## Drosophila melanogaster NT5E-2 Ecto-5'-nucleotidase 2, isoform A

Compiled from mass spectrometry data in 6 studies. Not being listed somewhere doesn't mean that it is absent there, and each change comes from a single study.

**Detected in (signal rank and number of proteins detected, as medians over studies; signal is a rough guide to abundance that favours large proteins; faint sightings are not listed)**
- prepupa — #440 of 6900 (1 study)
- testis — #1600 of 5700 (1 study)
- larva — #2000 of 5100 (2 studies, 1500 to 2400)
- flight muscle — #1400 of 2200 (1 study)
- head — #3400 of 5800 (2 studies, 3200 to 3500)

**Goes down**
- Drosophila melanogaster prepupae | Lsp2 knockdown vs control | 1.6-fold (n=6)